**Protein content of human serum from cognitively normal older adults (rows 1–217 of 435)**

Serum was collected from cognitively normal participants who served as the reference group in a study of Alzheimer's disease and mild cognitive impairment, and who also gave paired cerebrospinal fluid. Proteins were fully digested with trypsin without depletion of abundant proteins and measured by label-free data-independent acquisition with ion-mobility separation. Without depletion, the measurable proteome is dominated by a few high-abundance plasma proteins.

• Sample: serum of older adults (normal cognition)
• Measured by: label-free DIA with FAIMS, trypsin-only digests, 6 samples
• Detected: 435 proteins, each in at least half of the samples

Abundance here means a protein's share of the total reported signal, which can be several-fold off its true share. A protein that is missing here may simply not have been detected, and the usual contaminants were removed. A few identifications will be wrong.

| rank | gene | description | amount (%) | seen in |
| --- | --- | --- | --- | --- |
| 1 | ALB | Albumin | 26 | 6/6 |
| 2 | IGHG1 | Immunoglobulin heavy constant gamma 1 | 9.3 | 6/6 |
| 3 | IGKC | Immunoglobulin kappa constant | 9.3 | 6/6 |
| 4 | APOA1 | Apolipoprotein A-I | 5.1 | 6/6 |
| 5 | IGHA1 | Immunoglobulin heavy constant alpha 1 | 3.9 | 6/6 |
| 6 | IGLC3 | Immunoglobulin lambda constant 3 | 3.5 | 6/6 |
| 7 | TF | Serotransferrin | 3.5 | 6/6 |
| 8 | IGHG2 | Immunoglobulin heavy constant gamma 2 | 3 | 6/6 |
| 9 | HP | Haptoglobin | 2.6 | 6/6 |
| 10 | APOA2 | Apolipoprotein A-II | 2.3 | 6/6 |
| 11 | IGLL5 | Immunoglobulin lambda-like polypeptide 5 | 2.1 | 6/6 |
| 12 | SERPINA1 | Alpha-1-antitrypsin | 1.8 | 6/6 |
| 13 | A2M | Alpha-2-macroglobulin | 1.6 | 6/6 |
| 14 | C3 | Complement C3 | 1.6 | 6/6 |
| 15 | HPX | Hemopexin | 1.3 | 6/6 |
| 16 | KLKB1 | Plasma kallikrein | 1.3 | 6/6 |
| 17 | TTR | Transthyretin | 1.3 | 6/6 |
| 18 | IGKV3-7 | Probable non-functional immunoglobulin kappa variable 3-7 | 1 | 6/6 |
| 19 | ORM1 | Alpha-1-acid glycoprotein 1 | 0.98 | 6/6 |
| 20 | IGHM | Immunoglobulin heavy constant mu | 0.86 | 6/6 |
| 21 | KNG1 | Kininogen-1 | 0.81 | 6/6 |
| 22 | APOH | Beta-2-glycoprotein 1 | 0.65 | 6/6 |
| 23 | GC | Vitamin D-binding protein | 0.62 | 6/6 |
| 24 | AHSG | Alpha-2-HS-glycoprotein | 0.56 | 6/6 |
| 25 | IGKV3D-11 | Immunoglobulin kappa variable 3D-11 | 0.46 | 6/6 |
| 26 | APOA4 | Apolipoprotein A-IV | 0.45 | 6/6 |
| 27 | CFB | Complement factor B | 0.45 | 6/6 |
| 28 | SERPINC1 | Antithrombin-III | 0.39 | 6/6 |
| 29 | C4BPA | C4b-binding protein alpha chain | 0.38 | 6/6 |
| 30 | APOB | Apolipoprotein B-100 | 0.37 | 6/6 |
| 31 | ITIH2 | Inter-alpha-trypsin inhibitor heavy chain H2 | 0.36 | 6/6 |
| 32 | CFH | Complement factor H | 0.36 | 6/6 |
| 33 | A1BG | Alpha-1B-glycoprotein | 0.35 | 6/6 |
| 34 | IGKV3-20 | Immunoglobulin kappa variable 3-20 | 0.32 | 6/6 |
| 35 | IGHG3 | Immunoglobulin heavy constant gamma 3 | 0.31 | 6/6 |
| 36 | ITIH4 | Inter-alpha-trypsin inhibitor heavy chain H4 | 0.31 | 6/6 |
| 37 | C4B | Complement C4-B | 0.31 | 6/6 |
| 38 | CLU | Clusterin | 0.3 | 6/6 |
| 39 | JCHAIN | Immunoglobulin J chain | 0.3 | 6/6 |
| 40 | F2 | Prothrombin | 0.29 | 6/6 |
| 41 | ITIH1 | Inter-alpha-trypsin inhibitor heavy chain H1 | 0.27 | 6/6 |
| 42 | SERPING1 | Plasma protease C1 inhibitor | 0.27 | 6/6 |
| 43 | SERPIND1 | Heparin cofactor 2 | 0.26 | 6/6 |
| 44 | AMBP | Protein AMBP | 0.23 | 6/6 |
| 45 | APOC1 | Apolipoprotein C-I | 0.22 | 6/6 |
| 46 | IGHV3-72 | Immunoglobulin heavy variable 3-72 | 0.21 | 6/6 |
| 47 | APOC3 | Apolipoprotein C-III | 0.2 | 6/6 |
| 48 | PLG | Plasminogen | 0.2 | 6/6 |
| 49 | AZGP1 | Zinc-alpha-2-glycoprotein | 0.2 | 6/6 |
| 50 | ORM2 | Alpha-1-acid glycoprotein 2 | 0.19 | 6/6 |
| 51 | CP | Ceruloplasmin | 0.19 | 6/6 |
| 52 | C1QB | Complement C1q subcomponent subunit B | 0.19 | 6/6 |
| 53 | VTN | Vitronectin | 0.18 | 6/6 |
| 54 | APOM | Apolipoprotein M | 0.17 | 6/6 |
| 55 | APOD | Apolipoprotein D | 0.17 | 6/6 |
| 56 | AGT | Angiotensinogen | 0.16 | 6/6 |
| 57 | PON1 | Serum paraoxonase/arylesterase 1 | 0.16 | 6/6 |
| 58 | APCS | Serum amyloid P-component | 0.15 | 6/6 |
| 59 | RBP4 | Retinol-binding protein 4 | 0.15 | 6/6 |
| 60 | GSN | Gelsolin | 0.14 | 6/6 |
| 61 | IGHV3-30 | Immunoglobulin heavy variable 3-30 | 0.14 | 6/6 |
| 62 | SAA4 | Serum amyloid A-4 protein | 0.14 | 6/6 |
| 63 | PPBP | Platelet basic protein | 0.13 | 6/6 |
| 64 | C1QC | Complement C1q subcomponent subunit C | 0.13 | 6/6 |
| 65 | IGHG4 | Immunoglobulin heavy constant gamma 4 | 0.13 | 6/6 |
| 66 | IGKV4-1 | Immunoglobulin kappa variable 4-1 | 0.12 | 6/6 |
| 67 | HRG | Histidine-rich glycoprotein | 0.11 | 6/6 |
| 68 | C9 | Complement component C9 | 0.11 | 6/6 |
| 69 | C1S | Complement C1s subcomponent | 0.11 | 6/6 |
| 70 | IGHA2 | Immunoglobulin heavy constant alpha 2 | 0.11 | 6/6 |
| 71 | YJU2 | Splicing factor YJU2 | 0.1 | 6/6 |
| 72 | AFM | Afamin | 0.1 | 6/6 |
| 73 | FN1 | Fibronectin | 0.095 | 6/6 |
| 74 | HBA1 | Hemoglobin subunit alpha | 0.095 | 6/6 |
| 75 | APOC2 | Apolipoprotein C-II | 0.094 | 6/6 |
| 76 | CFI | Complement factor I | 0.09 | 6/6 |
| 77 | IGHV3-7 | Immunoglobulin heavy variable 3-7 | 0.088 | 6/6 |
| 78 | APOE | Apolipoprotein E | 0.086 | 6/6 |
| 79 | C5 | Complement C5 | 0.081 | 6/6 |
| 80 | SERPINA3 | Alpha-1-antichymotrypsin | 0.079 | 6/6 |
| 81 | IGLV7-46 | Immunoglobulin lambda variable 7-46 | 0.069 | 6/6 |
| 82 | IGKV3D-20 | Immunoglobulin kappa variable 3D-20 | 0.069 | 6/6 |
| 83 | IGLV3-19 | Immunoglobulin lambda variable 3-19 | 0.069 | 6/6 |
| 84 | PGLYRP2 | N-acetylmuramoyl-L-alanine amidase | 0.068 | 6/6 |
| 85 | SERPINF2 | Alpha-2-antiplasmin | 0.06 | 6/6 |
| 86 | C8A | Complement component C8 alpha chain | 0.057 | 6/6 |
| 87 | IGHV3-9 | Immunoglobulin heavy variable 3-9 | 0.056 | 6/6 |
| 88 | IGLV1-47 | Immunoglobulin lambda variable 1-47 | 0.055 | 6/6 |
| 89 | IGLV3-10 | Immunoglobulin lambda variable 3-10 | 0.054 | 6/6 |
| 90 | C1R | Complement C1r subcomponent | 0.053 | 6/6 |
| 91 | IGHV6-1 | Immunoglobulin heavy variable 6-1 | 0.053 | 6/6 |
| 92 | IGLV8-61 | Immunoglobulin lambda variable 8-61 | 0.052 | 5/6 |
| 93 | SERPINF1 | Pigment epithelium-derived factor | 0.051 | 6/6 |
| 94 | APOL1 | Apolipoprotein L1 | 0.049 | 6/6 |
| 95 | LRG1 | Leucine-rich alpha-2-glycoprotein | 0.049 | 6/6 |
| 96 | C1QA | Complement C1q subcomponent subunit A | 0.047 | 6/6 |
| 97 | CFHR1 | Complement factor H-related protein 1 | 0.046 | 6/6 |
| 98 | C4BPB | C4b-binding protein beta chain | 0.046 | 6/6 |
| 99 | F12 | Coagulation factor XII | 0.046 | 6/6 |
| 100 | CD5L | CD5 antigen-like | 0.043 | 6/6 |
| 101 | IGHV1-18 | Immunoglobulin heavy variable 1-18 | 0.043 | 6/6 |
| 102 | RECK | Reversion-inducing cysteine-rich protein with Kazal motifs | 0.043 | 6/6 |
| 103 | IGKV3D-15 | Immunoglobulin kappa variable 3D-15 | 0.042 | 6/6 |
| 104 | IGHV5-51 | Immunoglobulin heavy variable 5-51 | 0.04 | 6/6 |
| 105 | C6 | Complement component C6 | 0.039 | 6/6 |
| 106 | HABP2 | Factor VII-activating protease | 0.039 | 6/6 |
| 107 | IGKV2-30 | Immunoglobulin kappa variable 2-30 | 0.034 | 6/6 |
| 108 | GPX3 | Glutathione peroxidase 3 | 0.032 | 6/6 |
| 109 | PF4 | Platelet factor 4 | 0.031 | 6/6 |
| 110 | IGHV3-74 | Immunoglobulin heavy variable 3-74 | 0.031 | 6/6 |
| 111 | F10 | Coagulation factor X | 0.028 | 6/6 |
| 112 | IGKV1-5 | Immunoglobulin kappa variable 1-5 | 0.027 | 6/6 |
| 113 | IGHV3-49 | Immunoglobulin heavy variable 3-49 | 0.027 | 6/6 |
| 114 | IGLV1-40 | Immunoglobulin lambda variable 1-40 | 0.027 | 6/6 |
| 115 | IGHV3-15 | Immunoglobulin heavy variable 3-15 | 0.026 | 6/6 |
| 116 | HPR | Haptoglobin-related protein | 0.026 | 6/6 |
| 117 | IGHV4-34 | Immunoglobulin heavy variable 4-34 | 0.025 | 6/6 |
| 118 | C7 | Complement component C7 | 0.025 | 6/6 |
| 119 | CLEC3B | Tetranectin | 0.025 | 6/6 |
| 120 | IGKV2-24 | Immunoglobulin kappa variable 2-24 | 0.024 | 6/6 |
| 121 | ATRN | Attractin | 0.024 | 6/6 |
| 122 | PROS1 | Vitamin K-dependent protein S | 0.023 | 6/6 |
| 123 | C2 | Complement C2 | 0.023 | 6/6 |
| 124 | IGLV2-11 | Immunoglobulin lambda variable 2-11 | 0.023 | 6/6 |
| 125 | CFP | Properdin | 0.023 | 6/6 |
| 126 | CPN2 | Carboxypeptidase N subunit 2 | 0.022 | 6/6 |
| 127 | SERPINA6 | Corticosteroid-binding globulin | 0.022 | 6/6 |
| 128 | IGLV2-14 | Immunoglobulin lambda variable 2-14 | 0.021 | 6/6 |
| 129 | SERPINA4 | Kallistatin | 0.02 | 6/6 |
| 130 | F13B | Coagulation factor XIII B chain | 0.02 | 6/6 |
| 131 | C8G | Complement component C8 gamma chain | 0.019 | 6/6 |
| 132 | FBLN1 | Fibulin-1 | 0.019 | 6/6 |
| 133 | IGLV3-25 | Immunoglobulin lambda variable 3-25 | 0.019 | 6/6 |
| 134 | IGHV3-13 | Immunoglobulin heavy variable 3-13 | 0.019 | 6/6 |
| 135 | CFHR2 | Complement factor H-related protein 2 | 0.018 | 6/6 |
| 136 | IGFBP3 | Insulin-like growth factor-binding protein 3 | 0.018 | 6/6 |
| 137 | FGA | Fibrinogen alpha chain | 0.017 | 6/6 |
| 138 | MST1 | Hepatocyte growth factor-like protein | 0.017 | 6/6 |
| 139 | CPN1 | Carboxypeptidase N catalytic chain | 0.017 | 6/6 |
| 140 | LUM | Lumican | 0.016 | 6/6 |
| 141 | F11 | Coagulation factor XI | 0.015 | 6/6 |
| 142 | C8B | Complement component C8 beta chain | 0.015 | 6/6 |
| 143 | IGLV3-21 | Immunoglobulin lambda variable 3-21 | 0.015 | 6/6 |
| 144 | IGLV1-51 | Immunoglobulin lambda variable 1-51 | 0.015 | 6/6 |
| 145 | IGHV5-10-1 | Immunoglobulin heavy variable 5-10-1 | 0.014 | 6/6 |
| 146 | ITIH3 | Inter-alpha-trypsin inhibitor heavy chain H3 | 0.014 | 6/6 |
| 147 | VWF | von Willebrand factor | 0.013 | 6/6 |
| 148 | IGHV4-28 | Immunoglobulin heavy variable 4-28 | 0.013 | 6/6 |
| 149 | IGLV3-27 | Immunoglobulin lambda variable 3-27 | 0.013 | 6/6 |
| 150 | IGFALS | Insulin-like growth factor-binding protein complex acid labile subunit | 0.012 | 6/6 |
| 151 | FCN3 | Ficolin-3 | 0.012 | 6/6 |
| 152 | IGHV3-35 | Probable non-functional immunoglobulin heavy variable 3-35 | 0.012 | 6/6 |
| 153 | IGHV2-70D | Immunoglobulin heavy variable 2-70D | 0.012 | 6/6 |
| 154 | IGLV5-45 | Immunoglobulin lambda variable 5-45 | 0.012 | 6/6 |
| 155 | IGHV2-26 | Immunoglobulin heavy variable 2-26 | 0.012 | 6/6 |
| 156 | MASP1 | Mannan-binding lectin serine protease 1 | 0.011 | 6/6 |
| 157 | C4A | Complement C4-A | 0.011 | 5/6 |
| 158 | SELENOP | Selenoprotein P | 0.011 | 6/6 |
| 159 | GPLD1 | Phosphatidylinositol-glycan-specific phospholipase D | 0.011 | 6/6 |
| 160 | F9 | Coagulation factor IX | 0.011 | 6/6 |
| 161 | CFHR4 | Complement factor H-related protein 4 | 0.011 | 6/6 |
| 162 | FETUB | Fetuin-B | 0.011 | 6/6 |
| 163 | LGALS3BP | Galectin-3-binding protein | 0.011 | 6/6 |
| 164 | ECM1 | Extracellular matrix protein 1 | 0.011 | 6/6 |
| 165 | IGLC7 | Immunoglobulin lambda constant 7 | 0.011 | 6/6 |
| 166 | IGKJ1 | Immunoglobulin kappa joining 1 | 0.01 | 6/6 |
| 167 | BCHE | Cholinesterase | 0.01 | 6/6 |
| 168 | C1RL | Complement C1r subcomponent-like protein | 0.0097 | 6/6 |
| 169 | IGHV3-38 | Probable non-functional immunoglobulin heavy variable 3-38 | 0.0097 | 6/6 |
| 170 | LYZ | Lysozyme C | 0.0095 | 6/6 |
| 171 | CFD | Complement factor D | 0.0091 | 6/6 |
| 172 | CD14 | Monocyte differentiation antigen CD14 | 0.0089 | 6/6 |
| 173 | IGLL1 | Immunoglobulin lambda-like polypeptide 1 | 0.0088 | 6/6 |
| 174 | IGHV4-30-2 | Immunoglobulin heavy variable 4-30-2 | 0.0088 | 6/6 |
| 175 | SERPINA7 | Thyroxine-binding globulin | 0.0088 | 6/6 |
| 176 | APOC4 | Apolipoprotein C-IV | 0.0086 | 6/6 |
| 177 | IGHV1-69 | Immunoglobulin heavy variable 1-69 | 0.0084 | 6/6 |
| 178 | B2M | Beta-2-microglobulin | 0.0083 | 6/6 |
| 179 | IGLV4-69 | Immunoglobulin lambda variable 4-69 | 0.0082 | 6/6 |
| 180 | RCN1 | Reticulocalbin-1 | 0.0077 | 6/6 |
| 181 | DEFA3 | Neutrophil defensin 3 | 0.0076 | 6/6 |
| 182 | THBS1 | Thrombospondin-1 | 0.0076 | 6/6 |
| 183 | F5 | Coagulation factor V | 0.0076 | 6/6 |
| 184 | IGHV4-4 | Immunoglobulin heavy variable 4-4 | 0.0076 | 6/6 |
| 185 | CNDP1 | Beta-Ala-His dipeptidase | 0.0075 | 6/6 |
| 186 | MBL2 | Mannose-binding protein C | 0.0074 | 6/6 |
| 187 | IGLV2-8 | Immunoglobulin lambda variable 2-8 | 0.0073 | 6/6 |
| 188 | PTGDS | Prostaglandin-H2 D-isomerase | 0.0072 | 6/6 |
| 189 | IGLV9-49 | Immunoglobulin lambda variable 9-49 | 0.0072 | 6/6 |
| 190 | SHBG | Sex hormone-binding globulin | 0.0071 | 6/6 |
| 191 | LPA | Apolipoprotein(a) | 0.007 | 6/6 |
| 192 | CRISP3 | Cysteine-rich secretory protein 3 | 0.0069 | 6/6 |
| 193 | HGFAC | Hepatocyte growth factor activator serine protease | 0.0069 | 6/6 |
| 194 | IGHV3-64D | Immunoglobulin heavy variable 3-64D | 0.0069 | 6/6 |
| 195 | IGKV6-21 | Immunoglobulin kappa variable 6-21 | 0.0066 | 6/6 |
| 196 | FCN2 | Ficolin-2 | 0.0064 | 6/6 |
| 197 | LTF | Lactotransferrin | 0.0064 | 6/6 |
| 198 | SELL | L-selectin | 0.0064 | 6/6 |
| 199 | IGHV3-43 | Immunoglobulin heavy variable 3-43 | 0.0063 | 6/6 |
| 200 | IGKV1-39 | Immunoglobulin kappa variable 1-39 | 0.0063 | 6/6 |
| 201 | SERPINA5 | Plasma serine protease inhibitor | 0.0063 | 6/6 |
| 202 | SERPINA10 | Protein Z-dependent protease inhibitor | 0.0061 | 6/6 |
| 203 | PZP | Pregnancy zone protein | 0.006 | 5/6 |
| 204 | BTD | Biotinidase | 0.006 | 6/6 |
| 205 | IGLV1-36 | Immunoglobulin lambda variable 1-36 | 0.0059 | 6/6 |
| 206 | SIRPA | Tyrosine-protein phosphatase non-receptor type substrate 1 | 0.0059 | 6/6 |
| 207 | CD44 | CD44 antigen | 0.0054 | 6/6 |
| 208 | IGHV3-64 | Immunoglobulin heavy variable 3-64 | 0.0054 | 6/6 |
| 209 | PROC | Vitamin K-dependent protein C | 0.0053 | 6/6 |
| 210 | COL15A1 | Collagen alpha-1(XV) chain | 0.0053 | 6/6 |
| 211 | IGKV2-40 | Immunoglobulin kappa variable 2-40 | 0.0053 | 6/6 |
| 212 | IGKV1-16 | Immunoglobulin kappa variable 1-16 | 0.0052 | 6/6 |
| 213 | IGF2 | Insulin-like growth factor 2 | 0.0049 | 6/6 |
| 214 | CETP | Cholesteryl ester transfer protein | 0.0049 | 6/6 |
| 215 | CPB2 | Carboxypeptidase B2 | 0.0048 | 6/6 |
| 216 | PRG4 | Proteoglycan 4 | 0.0048 | 6/6 |
| 217 | APOF | Apolipoprotein F | 0.0047 | 6/6 |

The list is led by albumin, immunoglobulin chains, apolipoprotein A-I, transferrin and haptoglobin, as expected for undepleted serum, with complement, coagulation factors and protease inhibitors such as alpha-2-macroglobulin and antithrombin-III following.